Title: BAG family molecular chaperone regulator 2 (BAG2) in Homo sapiens (entries 1 to 232 of 929)

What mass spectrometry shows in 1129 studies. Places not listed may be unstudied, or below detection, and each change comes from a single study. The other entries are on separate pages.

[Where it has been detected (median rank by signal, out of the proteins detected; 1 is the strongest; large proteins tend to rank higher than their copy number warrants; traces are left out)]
- NLF cells [#280 of 3600 (1 study)]
- H4 cells [#360 of 5100 (1 study)]
- RCC4 cells [#420 of 6300 (1 study)]
- T-ALL cells [#250 of 2100 (1 study)]
- IGROV1 cells [#410 of 5200 (1 study)]
- imBMEP-A cells [#350 of 3500 (1 study)]
- Flp-In T-REx 293 cells [#570 of 8300 (1 study)]
- IMR-90 cells [#570 of 7500 (1 study)]
- SaOS-2 cells [#510 of 5400 (2 studies, 240 to 770)]
- MDA-MB-231-LM2 cells [#540 of 5600 (1 study)]
- cholangiocytes [#630 of 7500 (1 study)]
- menstrual blood-derived mesenchymal stem cells [#270 of 1300 (1 study)]
- DU145 cells [#590 of 6200 (2 studies, 510 to 670)]
- dental pulp stem cells [#500 of 4400 (1 study)]
- KG-1 cells [#600 of 6000 (1 study)]
- 1BR3-hTERT cells [#670 of 7400 (1 study)]
- A431 cells [#610 of 6200 (4 studies, 340 to 2600)]
- VL-17A cells [#630 of 6100 (1 study)]
- HEL cells [#620 of 5500 (1 study)]
- hCMEC/D3 cells [#620 of 5500 (2 studies, 550 to 690)]
- NBL-S cells [#530 of 3900 (1 study)]
- HFF-1 cells [#590 of 4700 (4 studies, 480 to 1000)]
- cardiac microtissue [#510 of 3300 (1 study)]
- mesenchymal stem cells [#610 of 4800 (4 studies, 510 to 800)]
- synovial fibroblasts [#560 of 4100 (2 studies, 150 to 980)]
- LS180 cells [#930 of 11000 (1 study)]
- NUGC-4 cells [#430 of 2300 (1 study)]
- MKN45 cells [#450 of 2400 (1 study)]
- SK-MEL-147 cells [#810 of 8000 (1 study)]
- HEL92.1.7 cells [#690 of 5800 (1 study)]
- SU-DIPGXIII cells [#470 of 2600 (1 study)]
- HFFF2 cells [#760 of 6700 (1 study)]
- H460 cells [#640 of 4800 (2 studies, 460 to 820)]
- T-REx-293 cells [#790 of 7100 (2 studies, 580 to 1000)]
- HK-2 cells (Homo sapiens with Severe acute respiratory syndrome coronavirus 2) [#630 of 4300 (1 study)]
- BLM cells [#840 of 7700 (1 study)]
- colon cancer cells [#780 of 6100 (1 study)]
- appendix [#450 of 2000 (1 study)]
- dermal fibroblasts [#740 of 5300 (10 studies, middle half 540 to 850)]
- LM3 cells [#740 of 5300 (1 study)]
- LUHMES cells [#700 of 4700 (2 studies, 700 to 710)]
- SEM cells [#940 of 8100 (1 study)]
- coronary artery smooth muscle cells [#660 of 4000 (1 study)]
- RKO cells [#760 of 5200 (9 studies, middle half 570 to 830)]
- RPMI-8226 cells [#820 of 6200 (2 studies, 730 to 920)]
- H1299 cells [#900 of 7300 (3 studies, 810 to 2100)]
- KM12SM cells [#860 of 6700 (1 study)]
- UT-7 cells [#810 of 5900 (1 study)]
- colon submucosa/wall [#580 of 3000 (1 study)]
- Flp-In 293 cells [#930 of 7700 (1 study)]
- ES-2 cells [#740 of 4800 (1 study)]
- RS4;11 cells [#820 of 5800 (1 study)]
- Huh7 cells (Homo sapiens with Severe acute respiratory syndrome coronavirus 2) [#820 of 5900 (2 studies, 650 to 1000)]
- HFF-1 cells (Homo sapiens with Monkeypox virus) [#600 of 3000 (1 study)]
- HUVEC-CS cells [#830 of 5900 (1 study)]
- SET-2 cells [#840 of 5900 (1 study)]
- OV231 cells [#930 of 7200 (1 study)]
- QBI-293 cells [#920 of 7000 (1 study)]
- HCT-15 cells [#850 of 5900 (2 studies, 270 to 1400)]
- MOLM-13 cells [#770 of 4800 (4 studies, 500 to 1300)]
- bone marrow mesenchymal stem cells [#700 of 4000 (3 studies, 430 to 1500)]
- JJN-3 cells [#1000 of 8400 (1 study)]
- NCI-H1975 cells [#990 of 7900 (1 study)]
- SUM159PT cells [#830 of 5600 (6 studies, 620 to 1200)]
- U2OS cells [#780 of 4800 (20 studies, middle half 520 to 890)]
- epithelium overlying fibroblastic foci [#560 of 2500 (1 study)]
- HLE-B3 cells [#770 of 4600 (1 study)]
- Panc-1 cells [#850 of 5600 (8 studies, middle half 680 to 970)]
- BJ-5ta cells [#910 of 6400 (1 study)]
- CaOV3 cells [#810 of 5000 (1 study)]
- UM-UC-3 cells [#730 of 4100 (2 studies, 720 to 750)]
- BEAS-2B cells [#820 of 5100 (2 studies, 740 to 900)]
- H441 cells [#1000 of 7600 (3 studies, 710 to 1400)]
- ERα-CALUX cells [#790 of 4700 (1 study)]
- hematopoietic stem cells [#680 of 3500 (1 study)]
- H1944 cells [#600 of 2700 (1 study)]
- bone marrow mesenchymal stromal cells [#810 of 4800 (2 studies, 610 to 1000)]
- K562 cells [#900 of 5900 (24 studies, middle half 610 to 1200)]
- lymphoma cell lines [#1100 of 9100 (1 study)]
- WM-266-4 cells [#580 of 2500 (1 study)]
- cancer-associated fibroblasts [#960 of 6700 (2 studies, 770 to 1200)]
- HL-60 cells [#860 of 5400 (5 studies, 730 to 1500)]
- A2780 cells [#920 of 6100 (4 studies, 360 to 1100)]
- Huh7 cells [#980 of 6900 (13 studies, middle half 720 to 1400)]
- hTERT RPE-1 cells [#1000 of 7100 (3 studies, 730 to 1400)]
- HMC3 cells [#1100 of 8100 (2 studies, 1000 to 1100)]
- Calu-3 cells [#1000 of 7400 (2 studies, 930 to 1100)]
- MDA-MB-231 cells [#790 of 4300 (38 studies, middle half 600 to 1000)]
- skin fibroblasts [#790 of 4300 (8 studies, middle half 560 to 1000)]
- HEK293 Flp-In cells [#1100 of 8400 (1 study)]
- Huh7 cells (Homo sapiens with Poliovirus) [#510 of 1800 (1 study)]
- prostate cancer cells [#1000 of 7100 (3 studies, 820 to 2200)]
- bone marrow stromal stem cells [#740 of 3700 (1 study)]
- SW620 cells [#980 of 6500 (5 studies, 830 to 1200)]
- fibroblasts [#920 of 5700 (6 studies, 720 to 1300)]
- testicular peritubular cells [#620 of 2600 (2 studies, 490 to 750)]
- Huh7 cells (Homo sapiens with Zika virus) [#520 of 1800 (1 study)]
- HAP1 cells [#1000 of 7000 (12 studies, middle half 890 to 1200)]
- HCT116 cells [#880 of 5100 (34 studies, middle half 720 to 1000)]
- adrenal medulla [#620 of 2400 (1 study)]
- HEK293 cells [#950 of 5700 (50 studies, middle half 730 to 1300)]
- pancreatic stellate cells [#820 of 4200 (1 study)]
- aortic smooth muscle cells [#920 of 5300 (1 study)]
- KG-1a cells [#980 of 6000 (1 study)]
- tumor pericytes [#950 of 5600 (1 study)]
- PLB-985 cells [#980 of 5900 (1 study)]
- SW480 cells [#1100 of 6700 (8 studies, middle half 930 to 1500)]
- HD-MB03 cells [#850 of 4300 (2 studies, 650 to 1100)]
- OECM-1 cells [#1100 of 6700 (1 study)]
- AC16 cells (Homo sapiens with Severe acute respiratory syndrome coronavirus 2) [#860 of 4400 (1 study)]
- Huh1 cells [#990 of 5900 (2 studies, 690 to 1300)]
- RD cells (Homo sapiens with Enterovirus A71) [#660 of 2600 (1 study)]
- iPSC-derived endothelial cells [#1100 of 6700 (1 study)]
- NCI-H2030 cells [#980 of 5600 (2 studies, 850 to 1100)]
- A549 cells (Homo sapiens with Influenza A virus) [#1100 of 7100 (4 studies, 880 to 1300)]
- Jurkat cells [#980 of 5600 (19 studies, middle half 590 to 1200)]
- H1792 cells [#710 of 2900 (1 study)]
- OMM2.3 cells [#760 of 3300 (1 study)]
- foreskin fibroblasts [#720 of 3000 (3 studies, 570 to 960)]
- EOL-1 cells [#1000 of 5900 (1 study)]
- LP-1 cells [#1200 of 8100 (1 study)]
- triple-negative breast cancer cells [#630 of 2300 (1 study)]
- hepatic stellate cells [#1100 of 6400 (1 study)]
- OMM2.5 cells [#770 of 3400 (1 study)]
- TIG-3 cells [#1100 of 6700 (1 study)]
- Caki-2 cells [#610 of 2100 (2 studies, 550 to 680)]
- iPSC-derived cardioids [#910 of 4600 (1 study)]
- JSQ-3 cells [#760 of 3300 (1 study)]
- SNU-C5 cells (Homo sapiens with Escherichia coli) [#1300 of 9100 (1 study)]
- SCaBER cells [#990 of 5400 (1 study)]
- HT-29 cells [#1100 of 7100 (6 studies, 680 to 2200)]
- EBC-1 cells [#960 of 5000 (2 studies, 430 to 1500)]
- GP2d cells [#1100 of 6200 (1 study)]
- Huh7 cells (Homo sapiens with MERS coronavirus) [#1100 of 6900 (1 study)]
- AC16 cells [#1100 of 6500 (2 studies, 990 to 1200)]
- 293T cells (Homo sapiens with Severe acute respiratory syndrome coronavirus 2) [#1200 of 7600 (1 study)]
- astrocytes (Homo sapiens with Severe acute respiratory syndrome coronavirus 2) [#1000 of 5600 (1 study)]
- ECRF24 cells [#790 of 3300 (1 study)]
- SK-N-SH cells (Homo sapiens with Severe acute respiratory syndrome coronavirus 2) [#940 of 4600 (1 study)]
- HFFF-TERT fibroblasts [#1200 of 6900 (2 studies, 880 to 1400)]
- LPS141 cells [#1100 of 6600 (1 study)]
- SeAx cells [#820 of 3500 (1 study)]
- ACHN cells [#820 of 3400 (1 study)]
- Hs 578T cells [#1100 of 5600 (2 studies, 760 to 1400)]
- JHOC-5 cells [#1200 of 6900 (2 studies, 800 to 1500)]
- OVSAHO cells [#1000 of 5000 (1 study)]
- MKN cells [#670 of 2200 (1 study)]
- Huh7 cells (Homo sapiens with SARS coronavirus) [#1200 of 6500 (1 study)]
- WM239A cells [#1200 of 7200 (1 study)]
- SK-OV-3 cells [#840 of 3400 (6 studies, 560 to 1900)]
- osteosarcoma cells [#1200 of 7100 (1 study)]
- SNU-C5 cells [#1300 of 8000 (1 study)]
- DAOY cells [#1100 of 5900 (2 studies, 790 to 1400)]
- BeWo b30 cells [#920 of 4000 (1 study)]
- adipose-derived stem cells [#800 of 3100 (1 study)]
- proximal tubular epithelial cells [#1200 of 6400 (1 study)]
- astrocytes (Homo sapiens with Human immunodeficiency virus 1 with Severe acute respiratory syndrome coronavirus 2) [#1100 of 5600 (1 study)]
- CD8+ CAR-T cells [#1200 of 6400 (1 study)]
- bone marrow mesenchymal progenitor cells [#860 of 3500 (1 study)]
- AGS cells [#1100 of 5300 (3 studies, 970 to 2000)]
- iPSC-derived cardiomyocytes [#1100 of 6000 (7 studies, 980 to 2400)]
- left ventricle myocardium [#780 of 2800 (1 study)]
- HT-1080 cells [#1000 of 5000 (5 studies, 780 to 1100)]
- LOUCY cells [#890 of 3600 (1 study)]
- SW1990 cells [#1200 of 7000 (1 study)]
- H1975 cells [#820 of 3000 (1 study)]
- AMO-1 cells [#940 of 3900 (2 studies, 760 to 1100)]
- HepG2 cells [#1200 of 6000 (20 studies, middle half 900 to 1500)]
- fibroblasts (Homo sapiens with Murine respirovirus) [#1300 of 7300 (1 study)]
- MEG-01 cells [#1300 of 7300 (2 studies, 810 to 1800)]
- Calu-3 cells (Homo sapiens with Severe acute respiratory syndrome coronavirus 2) [#1300 of 7400 (4 studies, 1000 to 2100)]
- ALL-SIL cells [#870 of 3300 (1 study)]
- MFM223 and MDA-MB-231 cells [#1300 of 6900 (1 study)]
- myospheres [#750 of 2500 (1 study)]
- osteoblasts [#1300 of 7100 (1 study)]
- myoblasts (Homo sapiens with Zika virus) [#870 of 3300 (1 study)]
- MEL202 R625G-DEG cells [#1400 of 7900 (1 study)]
- HFFF-TERT fibroblasts (Homo sapiens with Vaccinia virus) [#1300 of 6900 (2 studies, 950 to 1600)]
- KGN cells [#970 of 4100 (3 studies, 910 to 1400)]
- colon organoids [#1300 of 7500 (1 study)]
- DLD-1 cells [#940 of 3800 (9 studies, middle half 810 to 1100)]
- OVCAR-8 cells [#1200 of 6000 (3 studies, 720 to 1200)]
- SKM-1 cells [#1200 of 6000 (1 study)]
- meibomian gland carcinoma cells [#940 of 3800 (1 study)]
- OV81.2 cells [#1300 of 7200 (1 study)]
- LS174T cells [#1100 of 4700 (2 studies, 950 to 1200)]
- granulosa cells [#970 of 4000 (4 studies, 810 to 1200)]
- Huh7 cells (Homo sapiens with Dengue virus) [#660 of 1800 (1 study)]
- olfactory neuroepithelial cells [#830 of 2900 (1 study)]
- BT40 cells [#1000 of 4600 (1 study)]
- bone marrow-derived mesenchymal stromal cells [#390 of 650 (1 study)]
- intrahepatic cholangiocarcinoma cell lines [#800 of 2700 (1 study)]
- K029A cells [#1300 of 6600 (1 study)]
- OCI-AML2 cells [#1100 of 5200 (2 studies, 1100 to 1200)]
- UMRC-2 cells [#760 of 2400 (1 study)]
- MM6 cells [#1200 of 5900 (1 study)]
- pericytes (Homo sapiens with Human immunodeficiency virus 1 with Severe acute respiratory syndrome coronavirus 2) [#1300 of 6500 (1 study)]
- cancer cell lines [#1300 of 6900 (2 studies, 1100 to 1500)]
- H4 neuroglioma cells [#930 of 3500 (1 study)]
- Mono-Mac-6 cells [#1200 of 6000 (1 study)]
- MOLT-4 cells [#1200 of 5600 (2 studies, 1100 to 1300)]
- HFE145 cells [#780 of 2400 (1 study)]
- Kasumi-1 cells [#1100 of 4500 (3 studies, 580 to 1400)]
- HEK293A cells [#1100 of 4400 (1 study)]
- mobilized peripheral blood CD34+ cells [#1500 of 8300 (1 study)]
- MIA PaCa-2 cells [#1100 of 5100 (13 studies, middle half 1000 to 1300)]
- SNU-387 cells [#1300 of 6300 (2 studies, 1100 to 1400)]
- A549-ACE2 cells [#1200 of 5700 (3 studies, 1100 to 1300)]
- fibroblasts (Homo sapiens with human cytomegalovirus) [#1300 of 6600 (1 study)]
- CD4+ CAR-T cells [#1200 of 5100 (1 study)]
- HFF-1 cells (Homo sapiens with Human betaherpesvirus 5) [#1200 of 5100 (1 study)]
- A549-ACE2 cells (Homo sapiens with Severe acute respiratory syndrome coronavirus 2) [#1200 of 5700 (3 studies, 1100 to 1300)]
- trophectoderm stem cells [#900 of 3000 (1 study)]
- VM-Cub-1 cells [#800 of 2400 (1 study)]
- NIH:OVCAR-3 cells [#1200 of 4900 (1 study)]
- U251 cells [#1200 of 5400 (3 studies, 860 to 2400)]
- PSN1 cells [#1600 of 8900 (1 study)]
- myocardium [#880 of 2800 (1 study)]
- A549 cells [#1300 of 6200 (28 studies, middle half 1000 to 1600)]
- fibroblasts (Homo sapiens with Human betaherpesvirus 5) [#1400 of 6900 (1 study)]
- A549-hACE2 cells (Homo sapiens with Severe acute respiratory syndrome coronavirus 2) [#1400 of 6700 (1 study)]
- HFFF-TERT fibroblasts (Homo sapiens with human cytomegalovirus) [#1300 of 5800 (1 study)]
- NCI-H1568 cells [#1400 of 7200 (1 study)]
- pancreatic cancer cells [#1300 of 6300 (3 studies, 590 to 1400)]
- SUP-T1 cells [#880 of 2700 (2 studies, 690 to 1100)]
- JeKo-1 cells [#1300 of 5500 (1 study)]
- pericytes (Homo sapiens with Severe acute respiratory syndrome coronavirus 2) [#1400 of 6500 (1 study)]
- coronary artery endothelial cells [#1200 of 4700 (3 studies, 590 to 2200)]
- EA.hy926 cells [#1500 of 7900 (2 studies, 1400 to 1600)]
- KYSE-270 cells [#1500 of 8300 (1 study)]
- mesangial cells [#1400 of 6800 (1 study)]
- OE33 cells [#1200 of 4600 (2 studies, 990 to 1300)]